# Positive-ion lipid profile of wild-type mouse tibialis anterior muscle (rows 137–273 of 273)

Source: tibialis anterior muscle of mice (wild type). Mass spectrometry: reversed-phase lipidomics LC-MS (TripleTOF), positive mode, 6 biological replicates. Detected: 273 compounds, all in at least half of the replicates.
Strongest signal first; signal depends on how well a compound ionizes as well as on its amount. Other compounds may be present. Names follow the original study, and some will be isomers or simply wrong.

rank,molecule
137,PE 35:1
138,TG 56:2
139,DG 40:8
140,DG 38:2
141,PS 44:11
142,PC 42:7
143,DG 32:2
144,SM 37:1
145,TG 53:1
146,TG 53:5
147,PC 39:8
148,DG 40:5
149,TG 52:7
150,PC 41:5
151,SM 41:2
152,PE 36:5
153,TG 40:1
154,TG 58:6
155,PC 33:3
156,PE 34:1
157,TG 49:0
158,PC 40:1
159,SM 39:1
160,TG 42:2
161,LPE 16:0
162,PC 34:5
163,PE P-34:2
164,SM 38:0
165,PC 40:10
166,SM 33:1
167,PC 37:1
168,PS 44:10
169,DG 33:1
170,LPC 20:3
171,TG 51:5
172,PC 35:5
173,CE 18:2
174,LPE 22:5
175,PC 42:8
176,PE P-34:0
177,PE 38:2
178,LPC 20:5
179,TG 58:10
180,PE P-42:5
181,PC 42:5
182,TG 53:0
183,TG 58:5
184,PC 32:3
185,DG 36:5
186,PC 38:8
187,DG 35:1
188,PC 42:2
189,SM 35:0
190,PC 31:2
191,TG 58:4
192,PE 37:4
193,TG 42:1
194,LPC 18:3
195,TG 55:7
196,DG 42:7
197,DG 38:7
198,TG 42:0
199,PC 32:4
200,LPC 19:0
201,SM 35:1
202,LPC 14:0
203,PC 38:9
204,TG 58:3
205,PC 34:6
206,DG 33:2
207,SM 43:1
208,DG 35:2
209,DG 33:0
210,PC 40:0
211,TG 55:6
212,LPC 20:0
213,TG 60:9
214,TG 60:11
215,PS 44:12
216,TG 58:11
217,LPC 20:2
218,DG 36:0
219,TG 60:12
220,PC 40:2
221,TG 57:7
222,PE 32:0
223,TG 60:8
224,DG 42:6
225,PC 36:7
226,SM 42:4
227,TG 57:8
228,LPE 22:4
229,LPC 22:4
230,TG 60:10
231,TG 60:7
232,DG 40:4
233,CE 20:4
234,LPC 17:1
235,DG 31:0
236,LPC 15:0
237,PE 32:2
238,DG 34:4
239,SM 38:2
240,SM 43:2
241,DG 42:9
242,DG 35:3
243,SM 32:1
244,PC 42:4
245,CE 22:6
246,TG 40:0
247,LPC 24:0
248,DG 36:6
249,SM 44:2
250,DG 37:2
251,PC 41:1
252,TG 60:6
253,DG 38:1
254,PC 19:0
255,DG 35:0
256,PE 32:1
257,LPC 22:0
258,LPC 20:1
259,TG 60:13
260,PC 29:1
261,SM 44:1
262,SM 37:2
263,PC 44:7
264,DG 37:1
265,CE 18:1
266,SM 36:2
267,TG 57:3
268,PE 46:7
269,TG 58:12
270,PE 33:1
271,LPC 24:1
272,LPC 22:1
273,PC P-44:4